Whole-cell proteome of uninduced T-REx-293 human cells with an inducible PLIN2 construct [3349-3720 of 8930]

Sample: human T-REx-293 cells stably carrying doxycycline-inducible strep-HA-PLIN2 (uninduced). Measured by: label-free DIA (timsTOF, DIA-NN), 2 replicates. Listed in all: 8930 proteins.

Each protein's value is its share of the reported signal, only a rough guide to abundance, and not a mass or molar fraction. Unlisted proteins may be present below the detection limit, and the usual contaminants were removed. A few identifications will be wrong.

gene,description,share (ppm)
PDSS1,All trans-polyprenyl-diphosphate synthase PDSS1,49
ESF1,ESF1 homolog,49
FASTKD5,"FAST kinase domain-containing protein 5, mitochondrial",49
PPIL2,RING-type E3 ubiquitin-protein ligase PPIL2,49
WDR70,WD repeat-containing protein 70,49
FAM107B,Protein FAM107B,49
ISG20L2,Interferon-stimulated 20 kDa exonuclease-like 2,49
VMA21,Vacuolar ATPase assembly integral membrane protein VMA21,49
ORC3,Origin recognition complex subunit 3,49
DPM3,Dolichol-phosphate mannosyltransferase subunit 3,49
SMG7,Nonsense-mediated mRNA decay factor SMG7,49
PAXX,Protein PAXX,49
WRNIP1,ATPase WRNIP1,49
DSN1,Kinetochore-associated protein DSN1 homolog,49
STK39,STE20/SPS1-related proline-alanine-rich protein kinase,49
DDX11L8/DDX12P,Putative ATP-dependent DNA helicase DDX11-like protein 8,49
PRR3,Proline-rich protein 3,49
PPP6R1,Serine/threonine-protein phosphatase 6 regulatory subunit 1,49
PTPRG,Receptor-type tyrosine-protein phosphatase gamma,49
SELENOK,Selenoprotein K,49
CD46,Membrane cofactor protein,49
TMEM30A,Cell cycle control protein 50A,49
IFT88,Intraflagellar transport protein 88 homolog,49
DNAJC1,DnaJ homolog subfamily C member 1,49
WDR62,WD repeat-containing protein 62,49
AAMDC,Mth938 domain-containing protein,49
MCRIP1,Mapk-regulated corepressor-interacting protein 1,49
PSAP,Prosaposin,49
ACBD5,Acyl-CoA-binding domain-containing protein 5,49
SNX17,Sorting nexin-17,49
CDC20,Cell division cycle protein 20 homolog,49
EMC8,ER membrane protein complex subunit 8,49
LZTFL1,Leucine zipper transcription factor-like protein 1,49
PPT2,Lysosomal thioesterase PPT2,49
FAM83G,Protein FAM83G,49
VPS52,Vacuolar protein sorting-associated protein 52 homolog,49
ARHGEF1,Rho guanine nucleotide exchange factor 1,49
BLM,RecQ-like DNA helicase BLM,49
HIP1,Huntingtin-interacting protein 1,49
VTI1B,Vesicle transport through interaction with t-SNAREs homolog 1B,49
DBT,"Lipoamide acyltransferase component of branched-chain alpha-keto acid dehydrogenase complex, mitochondrial",49
PI4KA,Phosphatidylinositol 4-kinase alpha,49
PPOX,Protoporphyrinogen oxidase,49
DEGS1,Sphingolipid delta(4)-desaturase DES1,48
SLC30A7,Zinc transporter 7,48
PRMT3,Protein arginine N-methyltransferase 3,48
COQ9,"Ubiquinone biosynthesis protein COQ9, mitochondrial",48
GCLC,Glutamate--cysteine ligase catalytic subunit,48
STAG1,Cohesin subunit SA-1,48
EI24,Etoposide-induced protein 2.4 homolog,48
STX16,Syntaxin-16,48
RUFY1,RUN and FYVE domain-containing protein 1,48
RABGGTB,Geranylgeranyl transferase type-2 subunit beta,48
STXBP2,Syntaxin-binding protein 2,48
TDP1,Tyrosyl-DNA phosphodiesterase 1,48
KDM3B,Lysine-specific demethylase 3B,48
WAPL,Wings apart-like protein homolog,48
MRPS5,Small ribosomal subunit protein uS5m,48
TTC9C,Tetratricopeptide repeat protein 9C,48
RBM19,Probable RNA-binding protein 19,48
HIRIP3,HIRA-interacting protein 3,48
SLC25A22,Mitochondrial glutamate carrier 1,48
TOE1,Target of EGR1 protein 1,48
ZNF717,Zinc finger protein 717,48
BAZ2A,Bromodomain adjacent to zinc finger domain protein 2A,48
VASP,Vasodilator-stimulated phosphoprotein,48
SUN1,SUN domain-containing protein 1,48
CRCP,DNA-directed RNA polymerase III subunit RPC9,48
RBMS1,"RNA-binding motif, single-stranded-interacting protein 1",48
ANAPC7,Anaphase-promoting complex subunit 7,48
POLG,DNA polymerase subunit gamma-1,48
MAEA,E3 ubiquitin-protein transferase MAEA,48
PALLD,Palladin,48
URB1,Nucleolar pre-ribosomal-associated protein 1,48
SARM1,NAD(+) hydrolase SARM1,48
DLGAP5,Disks large-associated protein 5,48
BUB1B,Mitotic checkpoint serine/threonine-protein kinase BUB1 beta,48
SRCAP,Helicase SRCAP,48
PRKAR2B,cAMP-dependent protein kinase type II-beta regulatory subunit,48
ERI1,3'-5' exoribonuclease 1,48
PPP4R1,Serine/threonine-protein phosphatase 4 regulatory subunit 1,48
MTFP1,Mitochondrial fission process protein 1,48
ZCCHC9,Zinc finger CCHC domain-containing protein 9,48
CAVIN1,Caveolae-associated protein 1,48
MZT2B/MZT2A,Mitotic-spindle organizing protein 2B,47
SCML1,Sex comb on midleg-like protein 1,47
MAD1L1,Mitotic spindle assembly checkpoint protein MAD1,47
PVR,Poliovirus receptor,47
NDUFB5,"NADH dehydrogenase [ubiquinone] 1 beta subcomplex subunit 5, mitochondrial",47
NARS2,Asparaginyl-tRNA synthetase,47
GRIPAP1,GRIP1-associated protein 1,47
VPS37B,Vacuolar protein sorting-associated protein 37B,47
UBR7,Putative E3 ubiquitin-protein ligase UBR7,47
NELFCD,Negative elongation factor C/D,47
LCMT2,tRNA wybutosine-synthesizing protein 4,47
CD47,Leukocyte surface antigen CD47,47
NCOR1,Nuclear receptor corepressor 1,47
NDUFB1,NADH dehydrogenase [ubiquinone] 1 beta subcomplex subunit 1,47
KIAA1143,Uncharacterized protein KIAA1143,47
AHCTF1,Protein ELYS,47
USP36,Ubiquitin carboxyl-terminal hydrolase 36,47
UBR2,E3 ubiquitin-protein ligase UBR2,47
MYLK3,Myosin light chain kinase 3,47
TARBP1,tRNA (guanosine(18)-2'-O)-methyltransferase TARBP1,47
GOLGA7,Golgin subfamily A member 7,47
ILK,Scaffold protein ILK,47
AASS,"Alpha-aminoadipic semialdehyde synthase, mitochondrial",47
C1orf52,UPF0690 protein C1orf52,47
ASCC2,Activating signal cointegrator 1 complex subunit 2,47
POLR2G,DNA-directed RNA polymerase II subunit RPB7,47
PITPNA,Phosphatidylinositol transfer protein alpha isoform,47
ARHGEF5,Rho guanine nucleotide exchange factor 5,47
CCNDBP1,Cyclin-D1-binding protein 1,47
STK17A,Serine/threonine-protein kinase 17A,47
ZCCHC8,Zinc finger CCHC domain-containing protein 8,47
MPP1,55 kDa erythrocyte membrane protein,47
SCAMP4,Secretory carrier-associated membrane protein 4,47
MACROD1,ADP-ribose glycohydrolase MACROD1,47
RNASEH2B,Ribonuclease H2 subunit B,47
BMI1,Polycomb complex protein BMI-1,47
PIGU,GPI-anchor transamidase component PIGU,47
YIF1B,Protein YIF1B,47
SELENOT,Thioredoxin reductase-like selenoprotein T,47
EFNB2,Ephrin-B2,47
NOM1,Nucleolar MIF4G domain-containing protein 1,47
SMAD4,Mothers against decapentaplegic homolog 4,46
STX3,Syntaxin-3,46
EFL1,Elongation factor-like GTPase 1,46
TIA1,Cytotoxic granule associated RNA binding protein TIA1,46
CAMK1,Calcium/calmodulin-dependent protein kinase type 1,46
ITGA5,Integrin alpha-5,46
ANK3,Ankyrin-3,46
OGA,Protein O-GlcNAcase,46
CEP57,Centrosomal protein of 57 kDa,46
GEMIN8,Gem-associated protein 8,46
RSRC2,Arginine/serine-rich coiled-coil protein 2,46
DOCK11,Dedicator of cytokinesis protein 11,46
MAP4K5,Mitogen-activated protein kinase kinase kinase kinase 5,46
B4GAT1,"Beta-1,4-glucuronyltransferase 1",46
SNX30,Sorting nexin-30,46
ANKLE2,Ankyrin repeat and LEM domain-containing protein 2,46
CTU2,Cytoplasmic tRNA 2-thiolation protein 2,46
DCAF1,DDB1- and CUL4-associated factor 1,46
ATP5MJ,"ATP synthase F(0) complex subunit j, mitochondrial",46
INTS3,Integrator complex subunit 3,46
PHPT1,14 kDa phosphohistidine phosphatase,46
PPIC,Peptidyl-prolyl cis-trans isomerase C,46
EPN1,Epsin-1,46
NTHL1,Endonuclease III-like protein 1,46
UBE3A,Ubiquitin-protein ligase E3A,46
CNNM3,Metal transporter CNNM3,46
NUDT16L1,Tudor-interacting repair regulator protein,46
MAP7D3,MAP7 domain-containing protein 3,46
RDH13,Retinol dehydrogenase 13,46
EPG5,Ectopic P granules protein 5 homolog,46
CDYL,Chromodomain Y-like protein,46
SYNE2,Nesprin-2,46
ARIH2,E3 ubiquitin-protein ligase ARIH2,46
HAUS6,HAUS augmin-like complex subunit 6,46
MCRIP2,MAPK regulated corepressor interacting protein 2,46
RBMXL1,"RNA binding motif protein, X-linked-like-1",46
METTL1,tRNA (guanine-N(7)-)-methyltransferase,46
TMED3,Transmembrane emp24 domain-containing protein 3,46
ELMO2,Engulfment and cell motility protein 2,46
RIC8A,Chaperone Ric-8A,46
ASCC1,Activating signal cointegrator 1 complex subunit 1,46
CDK11B,Cyclin-dependent kinase 11B,46
PARL,"Presenilin-associated rhomboid-like protein, mitochondrial",46
HLCS,Biotin--protein ligase,46
PPIL3,Peptidyl-prolyl cis-trans isomerase-like 3,46
NOP9,Nucleolar protein 9,46
FAM120B,Constitutive coactivator of peroxisome proliferator-activated receptor gamma,46
SLC16A10,Monocarboxylate transporter 10,46
BRD8,Bromodomain-containing protein 8,46
RRP36,Ribosomal RNA processing protein 36 homolog,46
COG7,Conserved oligomeric Golgi complex subunit 7,46
DPYSL4,Dihydropyrimidinase-related protein 4,46
UBE2D1,Ubiquitin-conjugating enzyme E2 D1,46
PPP2R5E,Serine/threonine-protein phosphatase 2A 56 kDa regulatory subunit epsilon isoform,46
VWA8,von Willebrand factor A domain-containing protein 8,46
LIPA,Lysosomal acid lipase/cholesteryl ester hydrolase,46
DBI,Acyl-CoA-binding protein,46
ETFDH,"Electron transfer flavoprotein-ubiquinone oxidoreductase, mitochondrial",46
CCNK,Cyclin-K,46
SLC25A21,Mitochondrial 2-oxodicarboxylate carrier,46
PCDH7,Protocadherin-7,46
RAC3,Ras-related C3 botulinum toxin substrate 3,46
RAB8B,Ras-related protein Rab-8B,46
MRPL33,Large ribosomal subunit protein bL33m,46
NUF2,Kinetochore protein Nuf2,46
ANLN,Anillin,45
PPP1R14C,Protein phosphatase 1 regulatory subunit 14C,45
PC,"Pyruvate carboxylase, mitochondrial",45
WDR11,WD repeat-containing protein 11,45
NUDT12,NAD-capped RNA hydrolase NUDT12,45
UGGT2,UDP-glucose:glycoprotein glucosyltransferase 2,45
KIF20A,Kinesin-like protein KIF20A,45
ABCC1,Multidrug resistance-associated protein 1,45
TTF2,Transcription termination factor 2,45
ROCK2,Rho-associated protein kinase 2,45
IFIT5,Interferon-induced protein with tetratricopeptide repeats 5,45
SLC1A3,Excitatory amino acid transporter 1,45
LANCL2,LanC-like protein 2,45
ERCC4,DNA repair endonuclease XPF,45
BCKDK,Branched-chain alpha-ketoacid dehydrogenase kinase,45
CENPU,Centromere protein U,45
DHX57,Putative ATP-dependent RNA helicase DHX57,45
VMP1,Vacuole membrane protein 1,45
RTF1,RNA polymerase-associated protein RTF1 homolog,45
SNCA,Alpha-synuclein,45
USP16,Ubiquitin carboxyl-terminal hydrolase 16,45
KIAA1586,E3 SUMO-protein ligase KIAA1586,45
RUNX1,Runt-related transcription factor 1,45
FIG4,Polyphosphoinositide phosphatase,45
SNX18,Sorting nexin-18,45
SMIM12,Small integral membrane protein 12,45
HDHD2,Haloacid dehalogenase-like hydrolase domain-containing protein 2,45
ASB6,Ankyrin repeat and SOCS box protein 6,45
RAB34,Ras-related protein Rab-34,45
DUS3L,tRNA-dihydrouridine(47) synthase [NAD(P)(+)]-like,45
C5orf22,UPF0489 protein C5orf22,45
ANKZF1,tRNA endonuclease ANKZF1,45
ARMC1,Armadillo repeat-containing protein 1,45
UBE2E1/UBE2E3/UBE2E2,Ubiquitin-conjugating enzyme E2 E1,45
CD276,CD276 antigen,45
ATP1A3,Sodium/potassium-transporting ATPase subunit alpha-3,45
CHML,Rab proteins geranylgeranyltransferase component A 2,45
KNSTRN,Small kinetochore-associated protein,45
CEP43,Centrosomal protein 43,45
AKT1S1,Proline-rich AKT1 substrate 1,45
RBM27,RNA-binding protein 27,45
SEPTIN6,Septin-6,45
PAXIP1,PAX-interacting protein 1,45
INTS11,Integrator complex subunit 11,45
MYL1/MYL3,"Myosin light chain 1/3, skeletal muscle isoform",45
SRC,Proto-oncogene tyrosine-protein kinase Src,45
DNASE2,Deoxyribonuclease-2-alpha,45
ZZEF1,Zinc finger ZZ-type and EF-hand domain-containing protein 1,45
METTL13,eEF1A lysine and N-terminal methyltransferase,45
ATG4B,Cysteine protease ATG4B,45
SCYL1,N-terminal kinase-like protein,45
DCP1A,mRNA-decapping enzyme 1A,44
ANAPC5,Anaphase-promoting complex subunit 5,44
POLE,DNA polymerase epsilon catalytic subunit A,44
HSD17B11,Estradiol 17-beta-dehydrogenase 11,44
MYO10,Unconventional myosin-X,44
NISCH,Nischarin,44
SNX8,Sorting nexin-8,44
LZIC,Protein LZIC,44
PDPR,"Pyruvate dehydrogenase phosphatase regulatory subunit, mitochondrial",44
EXOC2,Exocyst complex component 2,44
GTF2H2C,General transcription factor IIH subunit 2-like protein,44
SDE2,Splicing regulator SDE2,44
VPS18,Vacuolar protein sorting-associated protein 18 homolog,44
POLR1D,DNA-directed RNA polymerases I and III subunit RPAC2,44
KMT5A,N-lysine methyltransferase KMT5A,44
CCDC25,Coiled-coil domain-containing protein 25,44
ALDH6A1,"Methylmalonate-semialdehyde/malonate-semialdehyde dehydrogenase [acylating], mitochondrial",44
TKFC,Triokinase/FMN cyclase,44
MYCBP2,E3 ubiquitin-protein ligase MYCBP2,44
CHD7,Chromodomain-helicase-DNA-binding protein 7,44
CFAP298,Cilia- and flagella-associated protein 298,44
MAP3K20,Mitogen-activated protein kinase kinase kinase 20,44
CGN,Cingulin,44
GCC1,GRIP and coiled-coil domain-containing protein 1,44
RBM33,RNA-binding protein 33,44
CDC45,Cell division control protein 45 homolog,44
EXD2,Exonuclease 3'-5' domain-containing protein 2,44
HPF1,Histone PARylation factor 1,44
BCL10,B-cell lymphoma/leukemia 10,44
WDR41,WD repeat-containing protein 41,44
ZNF830,Zinc finger protein 830,44
WDR55,WD repeat-containing protein 55,44
TIPIN,TIMELESS-interacting protein,44
SGSM2,Small G protein signaling modulator 2,44
GOSR2,Golgi SNAP receptor complex member 2,44
MALT1,Mucosa-associated lymphoid tissue lymphoma translocation protein 1,44
HSDL1,Inactive hydroxysteroid dehydrogenase-like protein 1,44
ARID1A,AT-rich interactive domain-containing protein 1A,44
NBEA,Neurobeachin,44
TNRC6A,Trinucleotide repeat-containing gene 6A protein,44
STRN,Striatin,44
CCZ1B/CCZ1,Vacuolar fusion protein CCZ1 homolog B,44
UBXN6,UBX domain-containing protein 6,44
DHODH,"Dihydroorotate dehydrogenase (quinone), mitochondrial",44
BLOC1S3,Biogenesis of lysosome-related organelles complex 1 subunit 3,44
RPS6KA5,Ribosomal protein S6 kinase alpha-5,44
MRPL42,Large ribosomal subunit protein mL42,44
LIN28B,Protein lin-28 homolog B,44
RBM45,RNA-binding protein 45,44
BUD23,18S rRNA (guanine-N(7))-methyltransferase,44
TSPAN4,Tetraspanin-4,44
CDK5RAP1,Mitochondrial tRNA methylthiotransferase CDK5RAP1,44
ITCH,E3 ubiquitin-protein ligase Itchy homolog,44
NUDCD1,NudC domain-containing protein 1,44
PCYT1A,Choline-phosphate cytidylyltransferase A,44
FLAD1,FAD synthase,44
ARHGEF10,Rho guanine nucleotide exchange factor 10,44
PREPL,Prolyl endopeptidase-like,44
FAM234B,Protein FAM234B,44
ZWINT,Outer kinetochore KNL1 complex subunit ZWINT,43
EPHB4,Ephrin type-B receptor 4,43
GPT2,Alanine aminotransferase 2,43
DPY19L3,Protein C-mannosyl-transferase DPY19L3,43
SP1,Transcription factor Sp1,43
ANXA4,Annexin A4,43
RHBDD2,Rhomboid domain-containing protein 2,43
NOL12,Nucleolar protein 12,43
QTRT2,Queuine tRNA-ribosyltransferase accessory subunit 2,43
YY2/YY1,Transcription factor YY2,43
CNOT11,CCR4-NOT transcription complex subunit 11,43
JMJD6,Bifunctional arginine demethylase and lysyl-hydroxylase JMJD6,43
NR2F1/NR2F2,COUP transcription factor 1,43
KIF14,Kinesin-like protein KIF14,43
CAPN7,Calpain-7,43
ASPSCR1,Tether containing UBX domain for GLUT4,43
HGSNAT,Heparan-alpha-glucosaminide N-acetyltransferase,43
ERCC2,General transcription and DNA repair factor IIH helicase subunit XPD,43
ATRIP,ATR-interacting protein,43
RING1,E3 ubiquitin-protein ligase RING1,43
LMCD1,LIM and cysteine-rich domains protein 1,43
ROBO1,Roundabout homolog 1,43
ORMDL1,ORM1-like protein 1,43
DMXL1,DmX-like protein 1,43
PGGT1B,Geranylgeranyl transferase type-1 subunit beta,43
HINT2,Adenosine 5'-monophosphoramidase HINT2,43
GPC4,Glypican-4,43
TSSC4,U5 small nuclear ribonucleoprotein TSSC4,43
ZC3H11B/ZC3H11A,Zinc finger CCCH domain-containing protein 11B,43
ING5,Inhibitor of growth protein 5,43
THNSL1,Threonine synthase-like 1,43
SEC11C,Signal peptidase complex catalytic subunit SEC11C,43
CLASP2,CLIP-associating protein 2,43
AIDA,"Axin interactor, dorsalization-associated protein",43
NDUFA7,NADH dehydrogenase [ubiquinone] 1 alpha subcomplex subunit 7,43
FAM169A,Soluble lamin-associated protein of 75 kDa,43
MRPS12,Small ribosomal subunit protein uS12m,43
BET1,BET1 homolog,43
TRAPPC4,Trafficking protein particle complex subunit 4,43
SDF2L1,Stromal cell-derived factor 2-like protein 1,43
KDSR,3-ketodihydrosphingosine reductase,43
DICER1,Endoribonuclease Dicer,43
PINX1,PIN2/TERF1-interacting telomerase inhibitor 1,43
SPECC1,Cytospin-B,43
FHL3,Four and a half LIM domains protein 3,43
EZH2,Histone-lysine N-methyltransferase EZH2,43
HSD17B8,(3R)-3-hydroxyacyl-CoA dehydrogenase,43
NDC80,Kinetochore protein NDC80 homolog,43
LSS,Lanosterol synthase,43
RAP2A/RAP2B/RAP2C,Ras-related protein Rap-2a,43
DPH5,Diphthine methyl ester synthase,43
VPS4B,Vacuolar protein sorting-associated protein 4B,43
NCDN,Neurochondrin,43
TAF7,Transcription initiation factor TFIID subunit 7,43
MTMR1,Phosphatidylinositol-3-phosphate phosphatase MTMR1,43
CROCC,Rootletin,43
NOMO2,BOS complex subunit NOMO2,43
PSME3IP1,PSME3-interacting protein,43
WDFY1,WD repeat and FYVE domain-containing protein 1,43
TRIM24,Transcription intermediary factor 1-alpha,43
HMCES,Abasic site processing protein HMCES,43
ENPP4,Bis(5'-adenosyl)-triphosphatase ENPP4,42
ACTR1B/ACTR1A,Beta-centractin,42
NAGK,N-acetyl-D-glucosamine kinase,42
BAG1,BAG family molecular chaperone regulator 1,42
MAP2K3,Dual specificity mitogen-activated protein kinase kinase 3,42
CMC2,COX assembly mitochondrial protein 2 homolog,42
SCAPER,S phase cyclin A-associated protein in the endoplasmic reticulum,42
SH3BGRL,Adapter SH3BGRL,42
C5orf24,UPF0461 protein C5orf24,42
RFTN1,Raftlin,42
ALKBH2,DNA oxidative demethylase ALKBH2,42